**UBXN6 (UBX domain protein 6) in Equus caballus**

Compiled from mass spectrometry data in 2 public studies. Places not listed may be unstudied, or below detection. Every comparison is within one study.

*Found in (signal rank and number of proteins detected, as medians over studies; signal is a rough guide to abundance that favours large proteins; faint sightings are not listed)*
- left ventricle; no. 1800 of 4500 (1 study)
- right atrium; no. 1800 of 4800 (1 study)
- right ventricle; no. 2000 of 4600 (1 study)
- left atrium; no. 2100 of 4500 (1 study)
- superficial digital flexor tendon; no. 2800 of 4600 (1 study)
- common digital extensor tendon; no. 2700 of 3800 (1 study)